**Oryza sativa LOC_Os03g25970 KH domain-containing protein, putative, expressed**

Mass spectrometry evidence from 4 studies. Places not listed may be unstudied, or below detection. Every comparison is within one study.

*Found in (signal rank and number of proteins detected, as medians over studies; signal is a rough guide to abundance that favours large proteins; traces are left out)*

- leaf — rank 1200 of 4500 (2 studies, 1100 to 1400)
- leaf (Oryza sativa with Magnaporthe oryzae) — rank 1200 of 2300 (1 study)
- shoot (Oryza sativa with Rhizoctonia solani) — rank 2400 of 4300 (1 study)
- shoot — rank 2400 of 4300 (1 study)
- seedling — rank 2400 of 4200 (1 study)